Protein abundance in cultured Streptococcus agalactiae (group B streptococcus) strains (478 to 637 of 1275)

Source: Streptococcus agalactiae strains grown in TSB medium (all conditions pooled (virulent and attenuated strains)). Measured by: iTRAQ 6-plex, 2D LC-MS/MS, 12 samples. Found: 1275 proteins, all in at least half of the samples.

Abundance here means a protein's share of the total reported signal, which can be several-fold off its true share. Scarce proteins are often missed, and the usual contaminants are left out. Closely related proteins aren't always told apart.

478. WP_000043255.1 (CHAP domain-containing protein): 610 ppm
479. WP_000157953.1 (PTS beta-glucoside transporter subunit IIBCA): 600 ppm
480. WP_000664338.1 (MerR family transcriptional regulator): 600 ppm
481. rpoZ (DNA-directed RNA polymerase subunit omega): 600 ppm
482. WP_000599671.1 (TIGR01440 family protein): 600 ppm
483. WP_001146812.1 (glyoxalase): 600 ppm
484. WP_000721136.1 (peptidylprolyl isomerase): 600 ppm
485. WP_000370747.1 (type I pullulanase): 600 ppm
486. WP_000057245.1 (50S ribosomal protein L30): 590 ppm
487. WP_000713236.1 (YbbR-like domain-containing protein): 590 ppm
488. purH (Bifunctional purine biosynthesis protein PurH): 590 ppm
489. WP_000215421.1 (DUF536 domain-containing protein): 590 ppm
490. WP_000598027.1 (UDP-N-acetylenolpyruvoylglucosamine reductase): 580 ppm
491. WP_000170470.1 (N-acetylglucosamine-6-phosphate deacetylase): 580 ppm
492. WP_000733379.1 (polysaccharide deacetylase): 580 ppm
493. WP_001095273.1 (tRNA preQ1(34) S-adenosylmethionine ribosyltransferase-isomerase QueA): 580 ppm
494. WP_000253260.1 (GntR family transcriptional regulator): 580 ppm
495. WP_000632641.1 (PTS sorbose transporter subunit IIB): 570 ppm
496. miaA (tRNA dimethylallyltransferase): 570 ppm
497. WP_000201279.1 (ribosome biogenesis GTPase YlqF): 570 ppm
498. WP_001865751.1 (nucleotide exchange factor GrpE): 570 ppm
499. WP_000361440.1 (transcriptional regulator): 570 ppm
500. WP_000171839.1 (peptidase): 570 ppm
501. WP_001094275.1 (S1 RNA-binding protein): 560 ppm
502. WP_001220338.1 (Trk system potassium transporter TrkA): 560 ppm
503. WP_011058362.1 (PhoH family protein): 560 ppm
504. WP_000852645.1 (replicative DNA helicase): 560 ppm
505. WP_000221014.1 (gamma-glutamyl-phosphate reductase): 560 ppm
506. WP_000231328.1 (amidase): 550 ppm
507. WP_000391741.1 (ribosome biogenesis GTPase YqeH): 550 ppm
508. WP_001162767.1 (nicotinate-nucleotide adenylyltransferase): 550 ppm
509. WP_000715592.1 (thymidylate kinase): 550 ppm
510. WP_000934667.1 (penicillin-binding protein 2): 550 ppm
511. WP_001074357.1 (carbamate kinase): 540 ppm
512. WP_000919749.1 (D-alanyl-lipoteichoic acid biosynthesis protein DltD): 540 ppm
513. WP_000946168.1 (amino acid ABC transporter substrate-binding protein): 540 ppm
514. WP_000500220.1 (1-acyl-sn-glycerol-3-phosphate acyltransferase): 540 ppm
515. WP_000163512.1 (8-oxo-dGTP diphosphatase): 540 ppm
516. SAG0633 (Uncharacterized RNA methyltransferase SAG0633): 540 ppm
517. WP_000221577.1 (bifunctional hydroxymethylpyrimidine kinase/phosphomethylpyrimidine kinase): 540 ppm
518. WP_050886284.1 (accessory Sec-dependent LPXTG-anchored adhesin): 530 ppm
519. WP_001872319.1 (bifunctional biotin--[acetyl-CoA-carboxylase] synthetase/biotin operon repressor): 530 ppm
520. WP_000570241.1 (aquaporin family protein): 530 ppm
521. WP_001033152.1 (arginine repressor): 520 ppm
522. WP_000457960.1 (DNA polymerase III subunit alpha): 520 ppm
523. WP_000450413.1 (peptidase M42): 520 ppm
524. ftsK (DNA translocase FtsK): 520 ppm
525. WP_001278152.1 (hypothetical protein): 520 ppm
526. WP_000927543.1 (hypothetical protein): 520 ppm
527. WP_000151017.1 (alpha,alpha-phosphotrehalase): 520 ppm
528. WP_000703032.1 (Asp-tRNA(Asn)/Glu-tRNA(Gln) amidotransferase GatCAB subunit C): 520 ppm
529. WP_000960143.1 (type VII secretion protein EssC): 520 ppm
530. WP_000883418.1 (YhgE/Pip domain-containing protein): 510 ppm
531. WP_000066082.1 (glycogen-branching enzyme): 510 ppm
532. WP_000411251.1 (peptidase U32): 510 ppm
533. WP_000934872.1 (tetratricopeptide repeat protein): 510 ppm
534. WP_000500152.1 (L-serine ammonia-lyase, iron-sulfur-dependent, subunit alpha): 510 ppm
535. WP_001040189.1 (translation initiation factor IF-1): 510 ppm
536. WP_000625774.1 (glyoxalase/bleomycin resistance/extradiol dioxygenase family protein): 510 ppm
537. WP_001222109.1 (Holliday junction resolvase RuvX): 500 ppm
538. WP_000142542.1 (penicillin-binding protein 2X): 500 ppm
539. WP_000609585.1 (Single-stranded DNA-binding protein 1): 500 ppm
540. WP_000158597.1 (thymidylate synthase): 500 ppm
541. WP_000367664.1 (rhodanese-like domain-containing protein): 500 ppm
542. WP_000174846.1 (DUF1129 domain-containing protein): 490 ppm
543. WP_001119100.1 (hypothetical protein): 490 ppm
544. WP_001118387.1 (30S ribosomal protein S11): 490 ppm
545. rlmN (Probable dual-specificity RNA methyltransferase RlmN): 490 ppm
546. WP_000149082.1 (CYTH domain-containing protein): 490 ppm
547. WP_001029137.1 (threonine synthase): 490 ppm
548. tsaD (tRNA N6-adenosine threonylcarbamoyltransferase): 490 ppm
549. WP_000939997.1 (aldo/keto reductase): 490 ppm
550. WP_000033482.1 (hypothetical protein): 490 ppm
551. WP_000978606.1 (tRNA (adenosine(37)-N6)-threonylcarbamoyltransferase complex dimerization subunit type 1 TsaB): 490 ppm
552. WP_000578328.1 (DUF4479 domain-containing protein): 490 ppm
553. WP_000923619.1 (DNA repair protein RecN): 490 ppm
554. WP_001054071.1 (DNA mismatch repair endonuclease MutL): 490 ppm
555. WP_000683566.1 (NAD(P)/FAD-dependent oxidoreductase): 490 ppm
556. WP_000239574.1 (hypothetical protein): 480 ppm
557. WP_001875915.1 (DNA topoisomerase IV subunit B): 480 ppm
558. WP_000178026.1 (23S rRNA (guanosine(2251)-2'-O)-methyltransferase RlmB): 480 ppm
559. rsmG (Ribosomal RNA small subunit methyltransferase G): 470 ppm
560. WP_001154390.1 (DUF1972 domain-containing protein): 470 ppm
561. WP_000040500.1 (phage major capsid protein): 470 ppm
562. WP_000675692.1 (cupin domain-containing protein): 470 ppm
563. WP_001280900.1 (exodeoxyribonuclease 7 small subunit): 470 ppm
564. WP_000239224.1 (CDP-diacylglycerol--glycerol-3-phosphate 3-phosphatidyltransferase): 470 ppm
565. WP_000643713.1 (VOC family protein): 470 ppm
566. WP_000478891.1 (preprotein translocase subunit SecY): 470 ppm
567. WP_001244681.1 (class A sortase): 470 ppm
568. WP_001101132.1 (hypothetical protein): 460 ppm
569. WP_001222207.1 (rRNA pseudouridine synthase): 460 ppm
570. WP_001255367.1 (spermidine/putrescine ABC transporter substrate-binding protein): 460 ppm
571. WP_000587174.1 (metal ABC transporter ATP-binding protein): 460 ppm
572. WP_000700880.1 (DUF1727 domain-containing protein): 460 ppm
573. WP_000593346.1 (HAD family hydrolase): 460 ppm
574. WP_001867191.1 (endoribonuclease YbeY): 460 ppm
575. WP_000759944.1 (DUF4430 domain-containing protein): 460 ppm
576. WP_001041040.1 (TlyA family rRNA (cytidine-2'-O)-methyltransferase): 450 ppm
577. WP_000951503.1 (polysaccharide deacetylase family protein): 450 ppm
578. WP_000262487.1 (CoA-binding protein): 450 ppm
579. WP_000049272.1 (histidine phosphatase family protein): 450 ppm
580. hslO (33 kDa chaperonin): 450 ppm
581. WP_000828634.1 (signal peptidase I): 450 ppm
582. WP_000188485.1 (metal-dependent transcriptional regulator): 450 ppm
583. WP_000976129.1 (glycosyltransferase family 2 protein): 450 ppm
584. WP_001142328.1 (30S ribosomal protein S12): 450 ppm
585. WP_000038843.1 (aminoacyl-tRNA deacylase): 440 ppm
586. WP_000068109.1 (thymidine kinase): 440 ppm
587. WP_000622234.1 (single-stranded-DNA-specific exonuclease RecJ): 440 ppm
588. WP_000694280.1 (O-sialoglycoprotein endopeptidase): 440 ppm
589. WP_001280060.1 (Cof-type HAD-IIB family hydrolase): 440 ppm
590. WP_000152527.1 (galactose-6-phosphate isomerase): 440 ppm
591. WP_000283819.1 (DNA polymerase III subunit gamma/tau): 440 ppm
592. WP_000613483.1 (ATP-dependent Clp protease proteolytic subunit): 440 ppm
593. WP_000639570.1 (hypothetical protein): 440 ppm
594. WP_000603277.1 (copper homeostasis protein CutC): 430 ppm
595. WP_000217765.1 (insulinase family protein): 430 ppm
596. WP_000455488.1 (transcriptional regulator): 430 ppm
597. WP_001873511.1 (glutamine ABC transporter substrate-binding protein): 430 ppm
598. WP_000719455.1 (ferrichrome ABC transporter substrate-binding protein): 430 ppm
599. WP_001868336.1 (glycosyl transferase family 2): 430 ppm
600. WP_000180590.1 (alpha-amylase): 430 ppm
601. WP_000452063.1 (DUF1149 domain-containing protein): 430 ppm
602. WP_000743864.1 (hypothetical protein): 430 ppm
603. WP_000350949.1 (TIGR00159 family protein): 430 ppm
604. WP_000802346.1 (N-acylneuraminate cytidylyltransferase): 420 ppm
605. WP_000766093.1 (50S ribosomal protein L15): 420 ppm
606. WP_000219538.1 (accessory Sec system glycosyltransferase GtfA): 420 ppm
607. WP_000764814.1 (penicillin-binding protein): 420 ppm
608. WP_000146544.1 (cell division regulator GpsB): 420 ppm
609. WP_000006724.1 (DUF814 domain-containing protein): 420 ppm
610. WP_000675284.1 (histidine phosphatase family protein): 420 ppm
611. WP_000770389.1 (xanthine phosphoribosyltransferase): 420 ppm
612. WP_000256279.1 (polyprenyl synthetase family protein): 420 ppm
613. WP_000884534.1 (thiol reductant ABC exporter subunit CydD): 420 ppm
614. WP_000850144.1 (TrkA family potassium uptake protein): 420 ppm
615. hrcA (Heat-inducible transcription repressor HrcA): 420 ppm
616. WP_000735436.1 (alpha/beta hydrolase): 420 ppm
617. WP_000152414.1 (6,7-dimethyl-8-ribityllumazine synthase): 410 ppm
618. WP_000410013.1 (arginine-ornithine antiporter): 410 ppm
619. WP_000841531.1 (ABC transporter ATP-binding protein): 410 ppm
620. WP_000106178.1 (ribulose-phosphate 3-epimerase): 400 ppm
621. WP_000455620.1 (ribosome maturation factor RimM): 400 ppm
622. WP_000432860.1 (ABC transporter permease): 400 ppm
623. prmA (Ribosomal protein L11 methyltransferase): 400 ppm
624. WP_000745455.1 (4-alpha-glucanotransferase): 400 ppm
625. WP_000764458.1 (DNA-binding transcriptional regulator): 400 ppm
626. WP_000209279.1 (glycine/betaine ABC transporter permease): 400 ppm
627. WP_000268757.1 (30S ribosomal protein S16): 400 ppm
628. WP_000440811.1 (30S ribosomal protein S17): 400 ppm
629. WP_000975542.1 (tRNA (guanosine(37)-N1)-methyltransferase TrmD): 400 ppm
630. WP_000523787.1 (glutathione S-transferase family protein): 400 ppm
631. WP_000975998.1 (bifunctional diaminohydroxyphosphoribosylaminopyrimidine deaminase/5-amino-6-(5-phosphoribosylamino)uracil reductase RibD): 400 ppm
632. WP_000720940.1 (D-alanyl-D-alanine carboxypeptidase): 400 ppm
633. WP_000902193.1 (amino acid lyase): 390 ppm
634. WP_000365678.1 (tRNA (adenine-N(1))-methyltransferase): 390 ppm
635. WP_000267398.1 (GNAT family acetyltransferase): 390 ppm
636. WP_041971671.1 (ribosome maturation factor RimP): 390 ppm
637. WP_000691023.1 (translation initiation factor IF-3): 390 ppm